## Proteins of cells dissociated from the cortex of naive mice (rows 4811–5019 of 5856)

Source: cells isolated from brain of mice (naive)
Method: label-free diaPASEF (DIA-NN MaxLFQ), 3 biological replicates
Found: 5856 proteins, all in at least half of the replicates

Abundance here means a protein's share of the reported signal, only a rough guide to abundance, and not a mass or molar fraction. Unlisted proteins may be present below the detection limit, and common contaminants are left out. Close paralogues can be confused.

symbol,protein_id,protein,share (ppm),seen_in
Coq4,Q8BGB8,"Ubiquinone biosynthesis protein COQ4 homolog, mitochondrial",15,3/3
Itga7,Q61738,Integrin alpha-7,15,3/3
Znf326,O88291,DBIRD complex subunit ZNF326,15,3/3
Wls,Q6DID7,Protein wntless homolog,15,3/3
Pelo,Q80X73,Protein pelota homolog,15,3/3
Nup188,Q6ZQH8,Nucleoporin NUP188,15,3/3
Kdsr,Q6GV12,3-ketodihydrosphingosine reductase,15,3/3
Eps8,Q08509,Epidermal growth factor receptor kinase substrate 8,15,3/3
Ptprr,Q62132,Receptor-type tyrosine-protein phosphatase R,15,3/3
Sec23ip,Q6NZC7,SEC23-interacting protein,15,3/3
Ace,P09470,Angiotensin-converting enzyme,15,3/3
Nat10,Q8K224,RNA cytidine acetyltransferase,15,2/3
Tmem19,Q91W52,Transmembrane protein 19,15,3/3
Acbd5,Q5XG73,Acyl-CoA-binding domain-containing protein 5,15,3/3
Csnk1g3,Q8C4X2,Casein kinase I isoform gamma-3,15,3/3
Ankrd29,D3YVV3,Ankyrin repeat domain 29,15,3/3
Aamp,J3QN89,Angio-associated migratory protein,15,3/3
Atg4c,Q811C2,Cysteine protease ATG4C,15,3/3
Degs1,O09005,Sphingolipid delta(4)-desaturase DES1,15,3/3
Rfk,Q8CFV9,Riboflavin kinase,15,3/3
Ddx42,Q810A7,ATP-dependent RNA helicase DDX42,14,2/3
Ccdc93,Q7TQK5,Coiled-coil domain-containing protein 93,14,3/3
Gatc,Q8CBY0,"Glutamyl-tRNA(Gln) amidotransferase subunit C, mitochondrial",14,3/3
Mfsd10,Q9D2V8,Major facilitator superfamily domain-containing protein 10,14,2/3
Sypl1,O09117,Synaptophysin-like protein 1,14,3/3
Hdac3,O88895,Histone deacetylase 3,14,3/3
Ptpn21,Q62136,Tyrosine-protein phosphatase non-receptor type 21,14,2/3
Prcp,Q7TMR0,Lysosomal Pro-X carboxypeptidase,14,3/3
Tmem50b,Q9D1X9,Transmembrane protein 50B,14,3/3
mt-Nd2,P03893,NADH-ubiquinone oxidoreductase chain 2,14,3/3
Eif1ax,Q8BMJ3,"Eukaryotic translation initiation factor 1A, X-chromosomal",14,3/3
Zswim8,Q3UHH1,Zinc finger SWIM domain-containing protein 8,14,3/3
Slc25a15,Q9WVD5,Mitochondrial ornithine transporter 1,14,3/3
Kcnq3,Q8K3F6,Potassium voltage-gated channel subfamily KQT member 3,14,3/3
Cald1,E9QA15,Caldesmon 1,14,3/3
Tbck,Q8BM85,TBC domain-containing protein kinase-like protein,14,3/3
Tmeff2,Q9QYM9,Tomoregulin-2,14,3/3
Cdkn1b,P46414,Cyclin-dependent kinase inhibitor 1B,14,3/3
Map2k2,Q63932,Dual specificity mitogen-activated protein kinase kinase 2,14,3/3
Kcnt1,Q6ZPR4,Potassium channel subfamily T member 1,14,3/3
Cdk5r1,P61809,Cyclin-dependent kinase 5 activator 1,14,3/3
Syt13,Q9EQT6,Synaptotagmin-13,14,2/3
Sel1l,Q9Z2G6,Protein sel-1 homolog 1,14,3/3
Ttc27,Q8CD92,Tetratricopeptide repeat protein 27,14,2/3
Smim12,Q78RX3,Small integral membrane protein 12,14,3/3
Csrp3,P50462,Cysteine and glycine-rich protein 3,14,3/3
Wdr18,Q4VBE8,WD repeat-containing protein 18,14,2/3
Polr2e,Q80UW8,"DNA-directed RNA polymerases I, II, and III subunit RPABC1",14,3/3
Mrps18c,Q8R2L5,Small ribosomal subunit protein bS18m,14,3/3
Cyth1,Q9QX11,Cytohesin-1,14,3/3
Map4k5,Q8BPM2,Mitogen-activated protein kinase kinase kinase kinase 5,14,3/3
Pak3,Q61036,Serine/threonine-protein kinase PAK 3,14,3/3
Ebp,P70245,"3-beta-hydroxysteroid-Delta(8),Delta(7)-isomerase",14,3/3
Sumo1,P63166,Small ubiquitin-related modifier 1,14,3/3
Sdc2,P43407,Syndecan-2,14,3/3
Tmub1,Q9JMG3,Transmembrane and ubiquitin-like domain-containing protein 1,14,3/3
Ttbk1,Q6PCN3,Tau-tubulin kinase 1,14,2/3
Ppp4r4,Q8C0Y0,Serine/threonine-protein phosphatase 4 regulatory subunit 4,14,3/3
Spryd7,Q3TFQ1,SPRY domain-containing protein 7,14,3/3
Mtpap,Q9D0D3,"Poly(A) RNA polymerase, mitochondrial",14,3/3
Ube2a,Q9Z255,Ubiquitin-conjugating enzyme E2 A,14,3/3
Mrpl40,Q9Z2Q5,Large ribosomal subunit protein mL40,14,3/3
Tspan5,P62080,Tetraspanin-5,14,3/3
Abca3,Q8R420,Phospholipid-transporting ATPase ABCA3,14,2/3
Kcnab3,P97382,Voltage-gated potassium channel subunit beta-3,14,2/3
Chrm3,Q9ERZ3,Muscarinic acetylcholine receptor M3,14,3/3
Supt5h,O55201,Transcription elongation factor SPT5,14,2/3
Nup88,Q8CEC0,Nuclear pore complex protein Nup88,14,2/3
Anln,Q8K298,Anillin,14,3/3
0610012G03Rik,A0A0J9YTR2,RIKEN cDNA 0610012G03 gene,14,3/3
Mrps35,Q8BJZ4,Small ribosomal subunit protein mS35,14,3/3
Wdr11,Q8K1X1,WD repeat-containing protein 11,14,3/3
Stard10,Q9JMD3,START domain-containing protein 10,14,3/3
Cdh7,Q8BM92,Cadherin-7,14,3/3
Arvcf,P98203,Splicing regulator ARVCF,14,3/3
Napepld,Q8BH82,N-acyl-phosphatidylethanolamine-hydrolyzing phospholipase D,14,3/3
Ctu2,Q3U308,Cytoplasmic tRNA 2-thiolation protein 2,14,3/3
Eepd1,Q3TGW2,Endonuclease/exonuclease/phosphatase family domain-containing protein 1,14,2/3
Habp4,Q9JKS5,Intracellular hyaluronan-binding protein 4,14,3/3
Srsf6,Q3TWW8,Serine/arginine-rich splicing factor 6,14,2/3
Cutc,Q9D8X1,Copper homeostasis protein cutC homolog,14,3/3
Ppp1r3g,Q9CW07,Protein phosphatase 1 regulatory subunit 3G,14,3/3
Itga3,Q62470,Integrin alpha-3,14,3/3
Jph1,Q9ET80,Junctophilin-1,14,3/3
Tgm2,P21981,Protein-glutamine gamma-glutamyltransferase 2,14,3/3
Prrc2c,Q3TLH4,Protein PRRC2C,14,2/3
Mpv17l,Q99MS3,Mpv17-like protein,14,3/3
Tfb1m,Q8JZM0,"Dimethyladenosine transferase 1, mitochondrial",14,3/3
Wdr6,Q99ME2,tRNA (34-2'-O)-methyltransferase regulator WDR6,14,2/3
Fkbp5,Q64378,Peptidyl-prolyl cis-trans isomerase FKBP5,14,3/3
Nrp2,O35375,Neuropilin-2,14,3/3
Hecw1,Q8K4P8,E3 ubiquitin-protein ligase HECW1,14,3/3
Cnnm3,Q32NY4,Metal transporter CNNM3,14,3/3
Rad23a,P54726,UV excision repair protein RAD23 homolog A,14,2/3
Ngly1,Q9JI78,Peptide-N(4)-(N-acetyl-beta-glucosaminyl)asparagine amidase,14,3/3
Ubash3b,Q8BGG7,Ubiquitin-associated and SH3 domain-containing protein B,14,3/3
Sugp2,Q8CH09,SURP and G-patch domain-containing protein 2,14,3/3
Commd6,Q3V4B5,COMM domain-containing protein 6,14,3/3
Guf1,Q8C3X4,"Translation factor Guf1, mitochondrial",14,3/3
Abhd17c,Q8VCV1,Alpha/beta hydrolase domain-containing protein 17C,14,3/3
Tmppe,D3Z286,Transmembrane protein with metallophosphoesterase domain,14,3/3
Mzt1,Q8BUR9,Mitotic-spindle organizing protein 1,14,3/3
Mdp1,Q9D967,Magnesium-dependent phosphatase 1,14,3/3
Ubxn4,Q8VCH8,UBX domain-containing protein 4,14,3/3
Pxmp2,P42925,Peroxisomal membrane protein 2,14,3/3
Amt,Q8CFA2,"Aminomethyltransferase, mitochondrial",14,3/3
Mb21d2,Q8C525,Nucleotidyltransferase MB21D2,14,3/3
Glipr2,Q9CYL5,Golgi-associated plant pathogenesis-related protein 1,14,3/3
Katnb1,Q8BG40,Katanin p80 WD40 repeat-containing subunit B1,14,3/3
Tsc22d3,Q9Z2S7,TSC22 domain family protein 3,14,2/3
Tmcc2,Q80W04,Transmembrane and coiled-coil domains protein 2,14,2/3
Crtc1,Q68ED7,CREB-regulated transcription coactivator 1,14,3/3
Metap1,Q8BP48,Methionine aminopeptidase 1,14,2/3
Elp6,Q8BK75,Elongator complex protein 6,14,3/3
Mvk,Q9R008,Mevalonate kinase,14,3/3
Pgap1,Q3UUQ7,GPI inositol-deacylase,13,3/3
Irag1,Q9WUX5,"Inositol 1,4,5-triphosphate receptor associated 1",13,2/3
Cox17,P56394,Cytochrome c oxidase copper chaperone,13,2/3
Coa6,Q8BGD8,Cytochrome c oxidase assembly factor 6 homolog,13,3/3
Mrto4,Q9D0I8,mRNA turnover protein 4 homolog,13,3/3
Smarca4,Q3TKT4,SWI/SNF-related matrix-associated actin-dependent regulator of chromatin subfamily A member 4,13,3/3
Cpne8,Q9DC53,Copine-8,13,3/3
Acbd3,Q8BMP6,Golgi resident protein GCP60,13,3/3
Zdhhc17,Q80TN5,Palmitoyltransferase ZDHHC17,13,3/3
Slc7a2,P18581,Cationic amino acid transporter 2,13,3/3
Pin4,Q9CWW6,Peptidyl-prolyl cis-trans isomerase NIMA-interacting 4,13,3/3
Limd2,Q8BGB5,LIM domain-containing protein 2,13,2/3
Snx32,Q80ZJ7,Sorting nexin-32,13,2/3
Ei24,Q61070,Etoposide-induced protein 2.4,13,2/3
Sbno2,Q7TNB8,Protein strawberry notch homolog 2,13,2/3
Polr2g,P62488,DNA-directed RNA polymerase II subunit RPB7,13,3/3
Cracd,Q5PR69,Capping protein-inhibiting regulator of actin dynamics,13,3/3
Nup153,E9Q3G8,Nuclear pore complex protein Nup153,13,2/3
Sf3b5,Q923D4,Splicing factor 3B subunit 5,13,3/3
Rbl1,Q64701,Retinoblastoma-like protein 1,13,2/3
Ccar2,Q8VDP4,Cell cycle and apoptosis regulator protein 2,13,3/3
Sirt3,Q8R104,NAD-dependent protein deacetylase sirtuin-3,13,3/3
Mrpl27,Q99N92,Large ribosomal subunit protein bL27m,13,3/3
Kcnip3,Q9QXT8,Calsenilin,13,3/3
Faim,Q9WUD8,Fas apoptotic inhibitory molecule 1,13,3/3
Nek9,Q8K1R7,Serine/threonine-protein kinase Nek9,13,3/3
Ccdc152,E9PX14,Coiled-coil domain-containing 152,13,3/3
Pom121,Q8K3Z9,Nuclear envelope pore membrane protein POM 121,13,3/3
Hdac5,Q9Z2V6,Histone deacetylase 5,13,3/3
Lemd2,Q6DVA0,LEM domain-containing protein 2,13,3/3
Abhd17b,Q7M759,Alpha/beta hydrolase domain-containing protein 17B,13,3/3
Fuom,Q8R2K1,Fucose mutarotase,13,3/3
Dnajb14,Q149L6,DnaJ homolog subfamily B member 14,13,3/3
Tmco1,Q921L3,Calcium load-activated calcium channel,13,2/3
Tac3,P55099,Tachykinin-3,13,3/3
Rgs10,Q9CQE5,Regulator of G-protein signaling 10,13,3/3
Cfap20,Q8BTU1,Cilia- and flagella-associated protein 20,13,2/3
Sytl2,Q99N50,Synaptotagmin-like protein 2,13,2/3
Wwox,Q91WL8,WW domain-containing oxidoreductase,13,3/3
Ogn,Q62000,Mimecan,13,2/3
Trmu,Q9DAT5,Mitochondrial tRNA-specific 2-thiouridylase 1,13,3/3
Kif1b,Q60575,Kinesin-like protein KIF1B,13,3/3
Ajap1,A2ALI5,Adherens junction-associated protein 1,13,3/3
Phaf1,Q922R1,Phagosome assembly factor 1,13,3/3
Cdh18,E9Q9Q6,Cadherin 18,13,3/3
Stk25,Q9Z2W1,Serine/threonine-protein kinase 25,13,3/3
Ufl1,Q8CCJ3,E3 UFM1-protein ligase 1,13,3/3
Tpgs1,Q99MS8,Tubulin polyglutamylase complex subunit 1,13,3/3
Jakmip1,Q8BVL9,Janus kinase and microtubule-interacting protein 1,13,3/3
Nhp2,Q9CRB2,H/ACA ribonucleoprotein complex subunit 2,13,3/3
Uhrf1bp1,B2KF50,UHRF1 (ICBP90)-binding protein 1,13,2/3
Stambp,Q9CQ26,STAM-binding protein,13,3/3
Tspan14,Q8QZY6,Tetraspanin-14,13,3/3
Btbd8,D3YUB6,BTB/POZ domain-containing protein 8,13,3/3
Pak4,Q8BTW9,Serine/threonine-protein kinase PAK 4,13,3/3
Ankrd11,E9Q4F7,Ankyrin repeat domain-containing protein 11,13,2/3
Mrc1,Q61830,Macrophage mannose receptor 1,13,3/3
Cd2bp2,Q9CWK3,CD2 antigen cytoplasmic tail-binding protein 2,13,2/3
Rgs19,Q9CX84,Regulator of G-protein signaling 19,13,2/3
Shfl,Q8CAK3,Shiftless antiviral inhibitor of ribosomal frameshifting protein homolog,13,2/3
Adgre5,Q9Z0M6,Adhesion G protein-coupled receptor E5,13,3/3
Ppcs,Q8VDG5,Phosphopantothenate--cysteine ligase,13,3/3
Dusp15,Q8R4V2,Dual specificity protein phosphatase 15,13,3/3
Pdlim4,P70271,PDZ and LIM domain protein 4,13,3/3
Col15a1,O35206,Collagen alpha-1(XV) chain,13,3/3
Kcnh1,Q60603,Voltage-gated delayed rectifier potassium channel KCNH1,13,3/3
Ift140,E9PY46,Intraflagellar transport protein 140 homolog,13,2/3
Uprt,B1AVZ0,Uracil phosphoribosyltransferase homolog,13,2/3
Tmem126b,Q9D1R1,"Complex I assembly factor TMEM126B, mitochondrial",13,3/3
Ikbkg,O88522,NF-kappa-B essential modulator,13,2/3
Tfcp2,Q9ERA0,Alpha-globin transcription factor CP2,13,3/3
Pcdhac2,Q91Y09,Protocadherin alpha C2,13,3/3
Shoc2,O88520,Leucine-rich repeat protein SHOC-2,13,3/3
Thoc5,Q8BKT7,THO complex subunit 5 homolog,13,2/3
Naa35,Q6PHQ8,"N-alpha-acetyltransferase 35, NatC auxiliary subunit",13,3/3
Fntb,Q8K2I1,Protein farnesyltransferase subunit beta,13,3/3
Cops7b,Q8BV13,COP9 signalosome complex subunit 7b,13,3/3
Rasa2,P58069,Ras GTPase-activating protein 2,13,3/3
Tmem178b,A0A5F8MQ13,Transmembrane protein 178B,13,3/3
Ankmy2,Q3TPE9,Ankyrin repeat and MYND domain-containing protein 2,13,3/3
Nell2,Q61220,Protein kinase C-binding protein NELL2,13,3/3
Cmas,Q99KK2,N-acylneuraminate cytidylyltransferase,13,3/3
Plcl1,Q3USB7,Inactive phospholipase C-like protein 1,13,3/3
Npepl1,Q6NSR8,Probable aminopeptidase NPEPL1,13,3/3
Emc10,Q3TAS6,ER membrane protein complex subunit 10,13,2/3
Xpnpep3,B7ZMP1,Xaa-Pro aminopeptidase 3,13,2/3
Lrsam1,Q80ZI6,E3 ubiquitin-protein ligase LRSAM1,13,3/3
Ptdss1,Q99LH2,Phosphatidylserine synthase 1,13,3/3
Lcat,P16301,Phosphatidylcholine-sterol acyltransferase,13,2/3
Hnrnph3,D3Z3N4,Heterogeneous nuclear ribonucleoprotein H3,13,3/3
Map4k4,P97820,Mitogen-activated protein kinase kinase kinase kinase 4,13,2/3
Mctp1,E9PV86,Multiple C2 and transmembrane domain-containing protein 1,13,3/3
Cacnb2,Q8CC27,Voltage-dependent L-type calcium channel subunit beta-2,13,3/3
Kctd6,Q8BNL5,BTB/POZ domain-containing protein KCTD6,13,3/3